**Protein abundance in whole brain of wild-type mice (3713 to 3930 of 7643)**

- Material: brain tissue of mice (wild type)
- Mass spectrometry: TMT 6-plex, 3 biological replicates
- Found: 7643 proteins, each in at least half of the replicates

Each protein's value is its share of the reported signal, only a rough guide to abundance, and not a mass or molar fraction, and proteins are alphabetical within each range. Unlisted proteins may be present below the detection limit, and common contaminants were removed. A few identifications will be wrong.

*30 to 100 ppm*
Gene name	Accession	Description
1810009N02Rik	Q9D927	Uncharacterized protein
2310061I04Rik	Q3UM69	Uncharacterized protein
2610301B20Rik	B1AV75	Protein 2610301B20Rik
Aamp	J3QN89	Protein Aamp
Acbd5	Q5CZX6	Acbd5 protein
Adrm1	Q9JKV1	Proteasomal ubiquitin receptor ADRM1
Agpat1	O35083	1-acyl-sn-glycerol-3-phosphate acyltransferase alpha
Agpat4	Q8K4X7	1-acyl-sn-glycerol-3-phosphate acyltransferase delta
Aig1	Q9D8B1	Androgen-induced gene 1 protein
Akap7	Q7TN79	A-kinase anchor protein 7 isoform gamma
Aldh1l2	Q8K009	Mitochondrial 10-formyltetrahydrofolate dehydrogenase
Ankle2	Q6P1H6	Ankyrin repeat and LEM domain-containing protein 2
Ano8	Q6PB70	Anoctamin-8
Apba2	P98084	Amyloid-beta A4 precursor protein-binding family A member 2
Arap2	E9QP44	Arf-GAP with Rho-GAP domain, ANK repeat and PH domain-containing protein 2
Arhgdib	Q61599	Rho GDP-dissociation inhibitor 2
Arid1b	E9Q4N7	AT-rich interactive domain-containing protein 1B
Ascc3	E9PZJ8	Activating signal cointegrator 1 complex subunit 3
Atg9a	Q68FE2	Autophagy-related protein 9A
Aup1	Q3U3K9	Ancient ubiquitous protein 1
Bag3	A6H663	BCL2-associated athanogene 3
Bckdk	O55028	Branched-chain alpha-ketoacid dehydrogenase kinase
Bmerb1	Q8R1Y2	bMERB domain-containing protein 1
C9orf72	Q6DFW0	Guanine nucleotide exchange factor C9orf72 homolog
Cacnb2	Q8CC27	Voltage-dependent L-type calcium channel subunit beta-2
Capn7	Q9R1S8	Calpain-7
Ccdc85a	E0CX32	Coiled-coil domain-containing protein 85A
Ccdc9	D3YW42	Coiled-coil domain-containing protein 9
Cdk17	Q8K0D0	Cyclin-dependent kinase 17
Chd3	B1AR17	Protein Chd3
Chd5	A2A8L1	Chromodomain-helicase-DNA-binding protein 5
Clstn3	Q99JH7	Calsyntenin-3
Cmip	Q9D486	C-Maf-inducing protein
Cntfr	C9K0Z6	CNTF receptor alpha subunit
Comtd1	Q8BIG7	Catechol O-methyltransferase domain-containing protein 1
Coq3	Q8BMS4	Ubiquinone biosynthesis O-methyltransferase, mitochondrial
Cr1l	Q64735	Complement component receptor 1-like protein
Crabp1	P62965	Cellular retinoic acid-binding protein 1
Crbn	Q8C7D2	Protein cereblon
Crnkl1	P63154	Crooked neck-like protein 1
Cux1	H3BJQ9	Homeobox protein cut-like
CYTB	A3R3Q8	Cytochrome b
Dfna5	Q3TBE9	Deafness, autosomal dominant 5 (Human)
Dhrs7	Q9CXR1	Dehydrogenase/reductase SDR family member 7
Dido1	Q8C9B9	Death-inducer obliterator 1
Dnajc19	Q9CQV7	Mitochondrial import inner membrane translocase subunit TIM14
Dnal1	Q05A62	Dynein axonemal light chain 1
Doc2a	O35527	Doc2
Dus3l	Q91XI1	tRNA-dihydrouridine(47) synthase [NAD(P)(+)]-like
Eif2a	Q8BJW6	Eukaryotic translation initiation factor 2A
Eif3m	Q99JX4	Eukaryotic translation initiation factor 3 subunit M
Elmod2	Q8BGF6	ELMO domain-containing protein 2
Eno3	P21550	Beta-enolase
Eny2	Q9JIX0	Transcription and mRNA export factor ENY2
Erap1	Q9EQH2	Endoplasmic reticulum aminopeptidase 1
Etnk1	Q8BZY0	Putative uncharacterized protein
Fam120b	Q6RI63	Constitutive coactivator of peroxisome proliferator-activated receptor gamma
Fat3	Q8BNA6	Protocadherin Fat 3
Fcsk	Q7TMC8	L-fucose kinase
Fen1	Q8R069	Flap endonuclease 1
Ferry3	Q91YN0	FERRY endosomal RAB5 effector complex subunit 3
Fgd4	Q91ZT5	FYVE, RhoGEF and PH domain-containing protein 4
Fhip1b	Q3U2I3	FHF complex subunit HOOK-interacting protein 1B
Flrt2	Q8BLU0	Leucine-rich repeat transmembrane protein FLRT2
Flywch1	Q8CI03	FLYWCH-type zinc finger-containing protein 1
Fyco1	Q8VDC1	FYVE and coiled-coil domain-containing protein 1
Gba1	P17439	Lysosomal acid glucosylceramidase
Gcdh	Q60759	Glutaryl-CoA dehydrogenase, mitochondrial
Gfer	P56213	FAD-linked sulfhydryl oxidase ALR
Gfra2	O08842	GDNF family receptor alpha-2
Ggps1	Q3V0T8	Putative uncharacterized protein
Gm20671	F6TVX7	Uncharacterized protein
Gmpr2	Q99L27	GMP reductase 2
Gnpat	P98192	Dihydroxyacetone phosphate acyltransferase
Gopc	Q8BH60	Golgi-associated PDZ and coiled-coil motif-containing protein
Gpaa1	Q9WTK3	GPI-anchor transamidase component GPAA1
Gpld1	Q7TNZ4	Glycosylphosphatidylinositol-specific phospholipase D
Grk6	O70293	G protein-coupled receptor kinase 6
Gstm2	P15626	Glutathione S-transferase Mu 2
Hcn3	O88705	Potassium/sodium hyperpolarization-activated cyclic nucleotide-gated channel 3
Hecw1	Q8K4P8	E3 ubiquitin-protein ligase HECW1
Hint3	Q9CPS6	Adenosine 5'-monophosphoramidase HINT3
Hmgcs1	Q3UWQ9	Putative uncharacterized protein
Hscb	Q8K3A0	Iron-sulfur cluster co-chaperone protein HscB
Hsd17b8	P50171	(3R)-3-hydroxyacyl-CoA dehydrogenase
Ift140	E9PY46	Intraflagellar transport protein 140 homolog
Ift74	Q8BKE9	Intraflagellar transport protein 74 homolog
Il1rap	Q61730	Interleukin-1 receptor accessory protein
Inppl1	Q6P549	Phosphatidylinositol 3,4,5-trisphosphate 5-phosphatase 2
Ipcef1	Q5DU31	Interactor protein for cytohesin exchange factors 1
Ipo4	Q8VI75	Importin-4
Isca2	Q9DCB8	Iron-sulfur cluster assembly 2 homolog, mitochondrial
Isy1	Q69ZQ2	Pre-mRNA-splicing factor ISY1 homolog
Jph3	Q8BR43	Putative uncharacterized protein
Kank2	Q8BX02	KN motif and ankyrin repeat domain-containing protein 2
Kif21b	Q9QXL1	Kinesin-like protein KIF21B
Kpna6	Q8BH30	Importin subunit alpha
Lamp2	Q8C5K0	Lysosomal membrane glycoprotein 2, isoform CRA_a
Lemd3	Q9WU40	Inner nuclear membrane protein Man1
Lgalsl	Q8VED9	Galectin-related protein
Lman2l	D3Z4P2	Lectin, mannose-binding 2-like, isoform CRA_b
Lpcat1	Q3TFD2	Lysophosphatidylcholine acyltransferase 1
Lrrc8d	Q8BGR2	Volume-regulated anion channel subunit LRRC8D
Lsm12	Q9D0R8	Protein LSM12
Lyn	Q3TCS3	Putative uncharacterized protein
Lypla1	P97823	Acyl-protein thioesterase 1
Mad1l1	Q9WTX8	Mitotic spindle assembly checkpoint protein MAD1
Map3k10	D3YXM8	Mitogen-activated protein kinase kinase kinase 10
Mapk9	Q9WTU6	Mitogen-activated protein kinase 9
Mb21d2	D3Z742	MCG125361, isoform CRA_a
Micall1	Q8BGT6	MICAL-like protein 1
Miga2	Q8BK03	Mitoguardin 2
Mmaa	Q8C7H1	Methylmalonic aciduria type A homolog, mitochondrial
Mri1	Q9CQT1	Methylthioribose-1-phosphate isomerase
Mrpl13	Q9D1P0	Large ribosomal subunit protein uL13m
Mrpl44	Q9CY73	Large ribosomal subunit protein mL44
Mrpl48	E9QPQ8	39S ribosomal protein L48, mitochondrial
Mrpl50	Q8VDT9	Large ribosomal subunit protein mL50
Mrpl9	Q8CA04	Putative uncharacterized protein
Mrps28	Q9CY16	Small ribosomal subunit protein bS1m
Mtmr6	Q8VE11	Phosphatidylinositol-3,5-bisphosphate 3-phosphatase MTMR6
Myo16	Q5DU14	Unconventional myosin-XVI
Nacad	Q5SWP3	NAC-alpha domain-containing protein 1
Ncbp3	Q8BZR9	Nuclear cap-binding protein subunit 3
Nfix	P70257	Nuclear factor 1 X-type
Nit1	Q8VDK1	Deaminated glutathione amidase
Nkiras1	Q8CEC5	NF-kappa-B inhibitor-interacting Ras-like protein 1
Nrbp2	Q91V36	Nuclear receptor-binding protein 2
Nsmf	Q99NF2	NMDA receptor synaptonuclear signaling and neuronal migration factor
Nubpl	Q9CWD8	Iron-sulfur cluster transfer protein NUBPL
Nudt16	Q6P3D0	U8 snoRNA-decapping enzyme
Nudt5	Q9JKX6	ADP-sugar pyrophosphatase
Ogfr	Q80UU6	Opioid growth factor receptor
Olfm3	P63056	Noelin-3
Osbpl10	S4R1M9	Oxysterol-binding protein-related protein 10
Patj	Q63ZW7	InaD-like protein
Pbxip1	Q3TVI8	Pre-B-cell leukemia transcription factor-interacting protein 1
Pcdhgb6	Q91XX1	Protein Pcdhgb6
Pcsk1	P63239	Neuroendocrine convertase 1
Pds5a	E9QPI5	Sister chromatid cohesion protein PDS5 homolog A
Penk	P22005	Proenkephalin-A
Pes1	Q5SQ20	Pescadillo homolog
Pgm5	Q8BZF8	Phosphoglucomutase-like protein 5
Phactr3	Q5DTG6	Phosphatase and actin regulator
Pin4	Q9CWW6	Peptidyl-prolyl cis-trans isomerase NIMA-interacting 4
Pip5k1a	P70182	Phosphatidylinositol 4-phosphate 5-kinase type-1 alpha
Pld2	Q6NV49	Phospholipase D2
Pomgnt2	Q8BW41	Protein O-linked-mannose beta-1,4-N-acetylglucosaminyltransferase 2
Ppig	A2AR02	Peptidyl-prolyl cis-trans isomerase G
Ppp1r10	Q80W00	Serine/threonine-protein phosphatase 1 regulatory subunit 10
Ppp6r1	B2RUA5	SAPS domain family, member 1
Prkra	Q9WTX2	Interferon-inducible double-stranded RNA-dependent protein kinase activator A
Prpf38b	Q80SY5	Pre-mRNA-splicing factor 38B
Prpf4	Q059T9	PRP4 pre-mRNA processing factor 4 homolog (Yeast)
Prpf40b	Q80W14	Pre-mRNA-processing factor 40 homolog B
Prpsap1	B1AT82	MCG6846, isoform CRA_c
Prrt1	O35449	Proline-rich transmembrane protein 1
Prune2	Q52KR3	Protein prune homolog 2
Psmf1	A2AU35	Proteasome (Prosome, macropain) inhibitor subunit 1
Ptpn2	Q06180	Tyrosine-protein phosphatase non-receptor type 2
Ptprg	F8VQD7	Receptor-type tyrosine-protein phosphatase gamma
Pym1	Q8CHP5	Partner of Y14 and mago
Q91WE4	Q91WE4	UPF0729 protein C18orf32 homolog
Rabggtb	P53612	Geranylgeranyl transferase type-2 subunit beta
Rbm6	S4R1W5	Protein Rbm6
Rcan1	Q9JHG6	Calcipressin-1
Reep1	Q8BGH4	Receptor expression-enhancing protein 1
Rem2	E9Q4D5	GTP-binding protein REM 2
Rgs9	O54828	Regulator of G-protein signaling 9
Rps6ka3	A7E215	Rps6ka3 protein
Rras2	P62071	Ras-related protein R-Ras2
Rtca	Q3TIJ4	Putative uncharacterized protein
Rtkn	Q8C6B2	Rhotekin
Scgn	Q91WD9	Secretagogin
Scly	Q9JLI6	Selenocysteine lyase
Sco1	Q5SUD5	Protein SCO1 homolog, mitochondrial
Serac1	Q3U213	Protein SERAC1
Sh2b1	Q91ZM2	SH2B adapter protein 1
Shoc2	O88520	Leucine-rich repeat protein SHOC-2
Sirt5	Q8K2C6	NAD-dependent protein deacylase sirtuin-5, mitochondrial
Skic8	A0MNP4	Superkiller complex protein 8
Slc22a23	Q3UHH2	Solute carrier family 22 member 23
Slc23a2	Q9EPR4	Solute carrier family 23 member 2
Slc25a15	Q543E2	Solute carrier family 25 (Mitochondrial carrier ornithine transporter), member 15, isoform CRA_b
Slc25a19	Q80XJ6	Solute carrier family 25 (Mitochondrial thiamine pyrophosphate carrier), member 19
Slc25a42	Q8R0Y8	Mitochondrial coenzyme A transporter SLC25A42
Slc38a1	Q8K2P7	Sodium-coupled neutral amino acid symporter 1
Snf8	Q9CZ28	Vacuolar-sorting protein SNF8
Snrpg	P62309	Small nuclear ribonucleoprotein G
Snx25	E9Q1K0	Sorting nexin-25
Snx7	F8WI30	Sorting nexin-7
Spast	Q9QYY8	Spastin
Taco1	Q8K0Z7	Translational activator of cytochrome c oxidase 1
Tcf20	Q9EPQ8	Transcription factor 20
Thsd7a	E9PWD2	Thrombospondin type-1 domain-containing protein 7A
Thumpd3	P97770	tRNA (guanine(6)-N(2))-methyltransferase THUMP3
Timm9	Q9WV98	Mitochondrial import inner membrane translocase subunit Tim9
Timp2	P25785	Metalloproteinase inhibitor 2
Tmem109	Q3UBX0	Voltage-gated monoatomic cation channel TMEM109
Tmem163	Q8C996	Transmembrane protein 163
Tmt1a	Q1XG79	UbiE1
Tns3	Q5SSZ5	Tensin-3
Trim33	Q99PP7	E3 ubiquitin-protein ligase TRIM33
Ttc27	Q8CD92	Tetratricopeptide repeat protein 27
Ttc3	G5E8T2	E3 ubiquitin-protein ligase TTC3
Ttc39b	Q8BYY4	Tetratricopeptide repeat protein 39B
Ube3b	Q9ES34	Ubiquitin-protein ligase E3B
Ubr2	Q3UHE0	Putative uncharacterized protein
Uhrf1bp1	Q570Z6	MKIAA4127 protein
Usp39	Q3TIX9	Ubiquitin carboxyl-terminal hydrolase 39
Vasp	P70460	Vasodilator-stimulated phosphoprotein
Vwa1	Q8R2Z5	von Willebrand factor A domain-containing protein 1
Wdfy1	E9Q4P1	WD repeat and FYVE domain-containing protein 1
Wdr12	Q4V9X1	Ribosome biogenesis protein WDR12
Wdr41	Q3UDP0	WD repeat-containing protein 41
Xkr4	Q5GH67	XK-related protein 4
Xpnpep3	B7ZMP1	Xaa-Pro aminopeptidase 3
Ythdf3	Q8BYK6	YTH domain-containing family protein 3